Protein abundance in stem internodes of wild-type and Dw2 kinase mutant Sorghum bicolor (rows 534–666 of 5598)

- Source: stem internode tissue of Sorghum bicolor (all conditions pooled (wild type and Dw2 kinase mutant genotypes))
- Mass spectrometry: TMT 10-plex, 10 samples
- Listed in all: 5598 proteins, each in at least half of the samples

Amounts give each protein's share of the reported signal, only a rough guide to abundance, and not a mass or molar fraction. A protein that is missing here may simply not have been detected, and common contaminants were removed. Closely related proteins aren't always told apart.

gene or accession	description	amount (ppm)
Sobic.001G312900.1	Arabidopsis tonoplast monosaccharide transporter2 Rice transporter family protein, putative, expressed	450
Sobic.007G069700.1	Arabidopsis nucleolin like 2 Rice nucleolin, putative, expressed	450
Sobic.003G183700.1	Arabidopsis Minichromosome maintenance (MCM2/3/5) family protein Rice MCM4 - Putative minichromosome maintenance MCM complex subunit 4, expressed	450
Sobic.004G349700.1	Arabidopsis fibrillarin 2 Rice rRNA 2-O-methyltransferase fibrillarin 2, putative, expressed	450
Sobic.003G011100.1	Arabidopsis VIRB2-interacting protein 1 Rice reticulon domain containing protein, putative, expressed	440
Sobic.010G205500.2	Arabidopsis Inorganic H pyrophosphatase family protein Rice inorganic H+ pyrophosphatase, putative, expressed	440
Sobic.003G247900.1	Arabidopsis Eukaryotic translation initiation factor 3 subunit 7 (eIF-3) Rice eukaryotic translation initiation factor 3 subunit D, putative, expressed	440
Sobic.006G250900.3	Arabidopsis Alpha-1,4-glucan-protein synthase family protein Rice alpha-1,4-glucan-protein synthase, putative, expressed	440
Sobic.004G250900.4	Arabidopsis aldehyde dehydrogenase 2B4 Rice aldehyde dehydrogenase, putative, expressed	440
Sobic.004G283800.1	Arabidopsis S-adenosyl-L-methionine-dependent methyltransferases superfamily protein Rice dehydration response related protein, putative, expressed	440
Sobic.002G393400.1	Arabidopsis GroES-like family protein Rice chaperonin, putative, expressed	440
Sobic.007G045700.1	Arabidopsis Ribosomal protein L34e superfamily protein Rice 60S ribosomal protein L34, putative, expressed	440
Sobic.003G442300.1	Arabidopsis UDP-D-apiose/UDP-D-xylose synthase 2 Rice NAD dependent epimerase/dehydratase family protein, putative, expressed	440
Sobic.004G204800.2	Arabidopsis 26S proteasome, regulatory subunit Rpn7	440
Sobic.010G188000.1	Arabidopsis Ribosomal protein S5/Elongation factor G/III/V family protein Rice elongation factor, putative, expressed	440
Sobic.009G164900.1	Arabidopsis histone H2A 12 Rice Core histone H2A/H2B/H3/H4 domain containing protein, putative, expressed	440
Sobic.006G276700.2	Arabidopsis pyrophosphorylase 3 Rice soluble inorganic pyrophosphatase, putative, expressed	440
Sobic.003G374100.1	Arabidopsis beta-galactosidase 10 Rice beta-galactosidase precursor, putative, expressed	430
Sobic.004G105100.1	Arabidopsis Peroxidase superfamily protein Rice peroxidase precursor, putative, expressed	430
Sobic.003G211100.1	Arabidopsis Hyaluronan / mRNA binding family Rice hyaluronan/mRNA binding family domain containing protein, expressed	430
Sobic.001G088200.1	Arabidopsis Calcium-dependent phosphotriesterase superfamily protein Rice strictosidine synthase, putative, expressed	430
Sobic.010G184000.1	Arabidopsis Alba DNA/RNA-binding protein Rice protein of unknown function domain containing protein, expressed	430
Sobic.004G307500.1	Arabidopsis phenylalanyl-tRNA synthetase, putative / phenylalanine--tRNA ligase, putative Rice phenylalanyl-tRNA synthetase, putative, expressed	430
Sobic.001G354600.2	Arabidopsis SAP domain-containing protein Rice SAP domain containing protein, expressed	430
Sobic.009G188300.1	Arabidopsis Adenine nucleotide alpha hydrolases-like superfamily protein Rice universal stress protein domain containing protein, putative, expressed	430
Sobic.002G407000.1	Arabidopsis disproportionating enzyme 2 Rice 4-alpha-glucanotransferase, putative, expressed	430
Sobic.009G211700.1	Arabidopsis histone deacetylase 3 Rice ZOS5-12 - C2H2 zinc finger protein, expressed	430
Sobic.009G177700.1	Arabidopsis ribosomal protein L24 Rice ribosomal protein L24, putative, expressed	430
Sobic.007G214700.1	Arabidopsis FASCICLIN-like arabinoogalactan 7 Rice fasciclin domain containing protein, expressed	430
Sobic.007G100600.1	Arabidopsis early nodulin-like protein 11 Rice plastocyanin-like domain containing protein, putative, expressed	430
Sobic.001G036300.1	Arabidopsis peptidase M1 family protein Rice aminopeptidase, putative, expressed	430
Sobic.009G251500.1	Arabidopsis Structural maintenance of chromosomes (SMC) family protein Rice chromosome segregation protein sudA, putative, expressed	430
Sobic.009G159400.1	Arabidopsis Adenine nucleotide alpha hydrolases-like superfamily protein Rice universal stress protein domain containing protein, putative, expressed	430
Sobic.002G077900.1	Arabidopsis eukaryotic translation initiation factor 3E Rice eukaryotic translation initiation factor 3 subunit E, putative, expressed	430
Sobic.004G331700.1	Arabidopsis aspartate aminotransferase 5 Rice aminotransferase, classes I and II, domain containing protein, expressed	430
Sobic.003G240700.1	Arabidopsis Transducin/WD40 repeat-like superfamily protein Rice peptidase S8 and S53, subtilisin, kexin, sedolisin, putative, expressed	430
Sobic.009G082600.1	Arabidopsis proline extensin-like receptor kinase 1 Rice retrotransposon protein, putative, unclassified, expressed	430
Sobic.007G163800.1	Arabidopsis ATP binding cassette subfamily B1 Rice multidrug resistance protein, putative, expressed	430
Sobic.002G249800.1	Arabidopsis mitochondrial HSO70 2 Rice DnaK family protein, putative, expressed	420
Sobic.001G069900.1	Arabidopsis Aldolase-type TIM barrel family protein Rice CBS domain containing membrane protein, putative, expressed	420
Sobic.009G190800.2	Arabidopsis thioredoxin 3 Rice thioredoxin, putative, expressed	420
Sobic.001G375700.1	Arabidopsis SER/ARG-rich protein 34A Rice RNA recognition motif containing protein, expressed	420
Sobic.004G244500.1	Arabidopsis dynamin-like 3 Rice dynamin, putative, expressed	420
Sobic.010G179700.1	Arabidopsis ATP-dependent caseinolytic (Clp) protease/crotonase family protein Rice enoyl-CoA hydratase/isomerase family protein, putative, expressed	420
Sobic.001G141300.1	Arabidopsis cold, circadian rhythm, and RNA binding 1 Rice RNA recognition motif containing protein, expressed	420
Sobic.001G203900.2	Arabidopsis thioredoxin family protein Rice OsGrx_S17 - glutaredoxin subgroup II, expressed	420
Sobic.002G341800.1	Arabidopsis eukaryotic translation initiation factor 2 gamma subunit Rice eukaryotic translation initiation factor 2 subunit gamma, putative, expressed	420
Sobic.004G307100.1	Arabidopsis presequence protease 1 Rice M16 domain containing zinc peptidase, putative, expressed	420
Sobic.004G342400.1	Arabidopsis Ribosomal protein L14p/L23e family protein Rice ribosomal protein, putative, expressed	420
Sobic.005G001100.1		420
Sobic.001G335000.1	Arabidopsis SPFH/Band 7/PHB domain-containing membrane-associated protein family Rice erlin-2 precursor, putative, expressed	420
Sobic.003G117100.1	Arabidopsis homologue of NAP57 Rice h/ACA ribonucleoprotein complex subunit 4, putative, expressed	410
Sobic.001G206900.1	Arabidopsis Endosomal targeting BRO1-like domain-containing protein Rice vacuolar protein-sorting protein bro1, putative, expressed	410
Sobic.004G152700.1	Arabidopsis Ribosomal L29 family protein Rice ribosomal protein L29, putative, expressed	410
Sobic.004G145000.2	Arabidopsis ARM repeat superfamily protein Rice importin-8, putative, expressed	410
Sobic.001G007600.1	Arabidopsis ARF-GAP domain 8 Rice GTPase-activating protein, putative, expressed	410
Sobic.002G215700.1	Arabidopsis aldehyde dehydrogenase 7B4 Rice aldehyde dehydrogenase, putative, expressed	410
Sobic.008G085700.1	Arabidopsis exocyst complex component sec10 Rice exocyst complex component 5, putative, expressed	410
Sobic.009G045900.2	Arabidopsis Class II aaRS and biotin synthetases superfamily protein Rice tRNA synthetase class II core domain containing protein, expressed	410
Sobic.001G193100.2	Arabidopsis Tetratricopeptide repeat (TPR)-like superfamily protein Rice expressed protein	410
Sobic.005G019700.1	Arabidopsis Ribosomal protein S5 domain 2-like superfamily protein Rice ribosomal protein, putative, expressed	410
Sobic.001G443200.1	Arabidopsis Endomembrane protein 70 protein family Rice transmembrane 9 superfamily member, putative, expressed	410
Sobic.006G121100.1	Arabidopsis eukaryotic translation initiation factor 4B1 Rice eukaryotic translation initiation factor 4B, putative, expressed	410
Sobic.001G059100.2	Arabidopsis glutamate dehydrogenase 1 Rice glutamate dehydrogenase protein, putative, expressed	410
Sobic.006G213000.1	Arabidopsis ribosomal protein S11-beta Rice ribosomal protein S17, putative, expressed	410
Sobic.003G163200.1	Arabidopsis chromatin-remodeling protein 11 Rice chromatin-remodeling complex ATPase chain, putative, expressed	410
Sobic.004G023900.1	Arabidopsis isopropyl malate isomerase large subunit 1 Rice 3-isopropylmalate dehydratase large subunit 2, putative, expressed	410
Sobic.003G338000.2	Arabidopsis Transmembrane proteins 14C Rice non-green plastid inner envelope membrane protein, putative, expressed	410
Sobic.001G310300.1	Arabidopsis glutathione S-transferase F11 Rice glutathione S-transferase, putative, expressed	410
Sobic.003G200800.1	Arabidopsis ATPase, V0/A0 complex, subunit C/D Rice vacuolar ATP synthase subunit d, putative, expressed	410
Sobic.003G443300.1	Arabidopsis cytochrome B5 isoform B Rice cytochrome b5-like Heme/Steroid binding domain containing protein, expressed	410
Sobic.001G023100.1	Arabidopsis acyl-CoA binding protein 4 Rice ACBP4, putative, expressed	410
Sobic.001G472800.1	Arabidopsis myo-inositol-1-phosphate synthase 2 Rice inositol-3-phosphate synthase, putative, expressed	410
Sobic.001G451300.1	Arabidopsis nucleoporin 155 Rice NUP155, putative, expressed	410
Sobic.003G322300.1	Arabidopsis copper ion binding Rice expressed protein	410
Sobic.010G012800.1	Arabidopsis acyl-CoA-binding protein 6 Rice acyl CoA binding protein, putative, expressed	410
Sobic.003G222200.1	Arabidopsis NAD(P)-linked oxidoreductase superfamily protein Rice oxidoreductase, aldo/keto reductase family protein, putative, expressed	410
Sobic.009G232200.1	Arabidopsis FASCICLIN-like arabinogalactan 6 Rice fasciclin domain containing protein, expressed	410
Sobic.006G105600.1	Arabidopsis ATP binding cassette subfamily B19 Rice multidrug resistance protein, putative, expressed	400
Sobic.010G003100.1	Arabidopsis Cupredoxin superfamily protein Rice monocopper oxidase, putative, expressed	400
Sobic.003G018800.1	Arabidopsis SGNH hydrolase-type esterase superfamily protein Rice GDSL-like lipase/acylhydrolase, putative, expressed	400
Sobic.004G330600.1	Arabidopsis GHMP kinase family protein Rice GHMP kinases ATP-binding protein, putative, expressed	400
Sobic.004G350200.1	Arabidopsis binding to TOMV RNA 1L (long form) Rice KH domain containing protein, putative, expressed	400
Sobic.004G039200.2	Arabidopsis splicing factor, putative Rice splicing factor 3B subunit 1, putative, expressed	400
Sobic.002G309700.1	Arabidopsis ATPase, F1 complex, delta/epsilon subunit Rice ATP synthase delta chain, mitochondrial precursor, putative, expressed	400
Sobic.009G104000.1	Arabidopsis RAN binding protein 1 Rice ranBP1 domain containing protein, expressed	400
Sobic.002G257400.2	Arabidopsis N-terminal nucleophile aminohydrolases (Ntn hydrolases) superfamily protein Rice peptidase, T1 family, putative, expressed	400
Sobic.007G074500.1	Arabidopsis Pyridoxal phosphate (PLP)-dependent transferases superfamily protein Rice aminotransferase, putative, expressed	400
Sobic.001G388600.1	Arabidopsis HIS triad family protein 3 Rice histidine triad family protein, putative, expressed	400
Sobic.004G331600.1	Arabidopsis Minichromosome maintenance (MCM2/3/5) family protein Rice MCM5 - Putative minichromosome maintenance MCM complex subunit 5, expressed	400
Sobic.005G031000.1	Arabidopsis L-galactono-1,4-lactone dehydrogenase Rice FAD-binding and arabino-lactone oxidase domains containing protein, putative, expressed	400
Sobic.003G151600.2	Arabidopsis S-adenosylmethionine synthetase family protein Rice S-adenosylmethionine synthetase, putative, expressed	400
Sobic.010G274500.2	Arabidopsis catalase 2 Rice catalase isozyme B, putative, expressed	400
Sobic.002G364900.1	Arabidopsis Tetratricopeptide repeat (TPR)-like superfamily protein Rice PPR repeat domain containing protein, putative, expressed	390
Sobic.006G044600.2	Arabidopsis translation initiation factor 3 subunit H1 Rice eukaryotic translation initiation factor 3 subunit H, putative, expressed	390
Sobic.001G199400.1	Arabidopsis Cupredoxin superfamily protein Rice monocopper oxidase, putative, expressed	390
Sobic.003G253000.1	Arabidopsis ubiquitin-conjugating enzyme 36 Rice ubiquitin-conjugating enzyme, putative, expressed	390
Sobic.006G088000.1	Arabidopsis hydroxyproline-rich glycoprotein family protein Rice translocon Tic40, putative, expressed	390
Sobic.007G076300.1	Arabidopsis regulatory particle non-ATPase 12A Rice 26S proteasome non-ATPase regulatory subunit 8, putative, expressed	390
Sobic.005G103500.1	Arabidopsis alcohol dehydrogenase 1 Rice dehydrogenase, putative, expressed	390
Sobic.007G101500.1	Arabidopsis ADP glucose pyrophosphorylase 1 Rice glucose-1-phosphate adenylyltransferase large subunit, chloroplast precursor, putative, expressed	390
Sobic.004G037200.1	Arabidopsis cycloartenol synthase 1 Rice cycloartenol synthase, putative, expressed	390
Sobic.003G158300.2	Arabidopsis multifunctional protein 2 Rice 3-hydroxyacyl-CoA dehydrogenase, putative, expressed	390
Sobic.001G529600.1	Arabidopsis glucan synthase-like 10 Rice 1,3-beta-glucan synthase component domain containing protein, expressed	390
Sobic.002G279700.1	Arabidopsis 3-dehydroquinate synthase, putative Rice 3-dehydroquinate synthase, putative, expressed	390
Sobic.004G151200.1	Arabidopsis Nuclear transport factor 2 (NTF2) family protein with RNA binding (RRM-RBD-RNP motifs) domain Rice RNA-binding protein-like, putative, expressed	390
Sobic.009G212100.3	Arabidopsis IQ-domain 31 Rice IQ calmodulin-binding motif family protein, putative, expressed	390
Sobic.009G216800.1	Arabidopsis farnesyl diphosphate synthase 1 Rice polyprenyl synthetase, putative, expressed	390
Sobic.006G252200.1	Arabidopsis RP non-ATPase subunit 8A Rice MEE34, putative, expressed	390
Sobic.004G078000.1	Arabidopsis Citrate synthase family protein Rice citrate synthase, putative, expressed	390
Sobic.006G271800.1	Arabidopsis K+ efflux antiporter 2 Rice potasium efflux antiporter protein, putative, expressed	390
Sobic.004G124200.1	Arabidopsis Enoyl-CoA hydratase/isomerase family Rice 3-hydroxyacyl-CoA dehydrogenase, putative, expressed	390
Sobic.006G272800.1	Arabidopsis C2 calcium/lipid-binding plant phosphoribosyltransferase family protein Rice anthranilate phosphoribosyltransferase, putative, expressed	380
Sobic.007G132900.1	Arabidopsis high mobility group A Rice linker histone H1 and H5 family protein, expressed	380
Sobic.006G124900.1	Arabidopsis MA3 domain-containing protein Rice MA3 domain containing protein, expressed	380
Sobic.001G534800.1	Arabidopsis Adaptor protein complex AP-2, alpha subunit Rice adapitin protein, putative, expressed	380
Sobic.001G333500.1	Arabidopsis casein lytic proteinase B3 Rice chaperone protein clpB 1, putative, expressed	380
Sobic.009G195700.2	Arabidopsis proline iminopeptidase Rice hydrolase, alpha/beta fold family domain containing protein, expressed	380
Sobic.004G004400.1	Arabidopsis Lactate/malate dehydrogenase family protein Rice lactate/malate dehydrogenase, putative, expressed	380
Sobic.006G077300.2	Arabidopsis exocyst complex component sec5 Rice expressed protein	380
Sobic.001G114400.2	Arabidopsis purine biosynthesis 4 Rice phosphoribosylformylglycinamidine synthase, putative, expressed	380
Sobic.001G123500.1	Arabidopsis eukaryotic release factor 1-3 Rice eukaryotic peptide chain release factor subunit 1-1, putative, expressed	380
Sobic.001G475800.1	Arabidopsis Zinc-binding alcohol dehydrogenase family protein Rice dehydrogenase, putative, expressed	380
Sobic.007G120401.1	Arabidopsis SPFH/Band 7/PHB domain-containing membrane-associated protein family Rice hypersensitive-induced response protein, putative, expressed	380
Sobic.010G003300.1	Arabidopsis BCL-2-associated athanogene 7 Rice IQ calmodulin-binding motif family protein, putative, expressed	380
Sobic.008G192700.1	Arabidopsis microtubule-associated proteins 70-2 Rice ATMAP70 protein, putative, expressed	380
Sobic.003G226200.2	Arabidopsis Neutral/alkaline non-lysosomal ceramidase Rice neutral ceramidase precursor, putative, expressed	380
Sobic.001G123100.1	Arabidopsis B-S glucosidase 44 Rice Os3bglu8 - beta-glucosidase, exo-beta-glucansase, high similarity to Os3bglu7, expressed	380
Sobic.004G311100.1	Arabidopsis pyrophosphorylase 6 Rice soluble inorganic pyrophosphatase, putative, expressed	380
Sobic.001G459800.1	Arabidopsis UDP-glucose 6-dehydrogenase family protein Rice UDP-glucose 6-dehydrogenase, putative, expressed	380
Sobic.007G152000.1	Arabidopsis Aha1 domain-containing protein Rice activator of 90 kDa heat shock protein ATPase homolog, putative, expressed	380
Sobic.001G118200.1	Arabidopsis CCAAT-displacement protein alternatively spliced product Rice CASP, putative, expressed	380
Sobic.001G081900.1	Arabidopsis semialdehyde dehydrogenase family protein Rice semialdehyde dehydrogenase, NAD binding domain containing protein, putative, expressed	380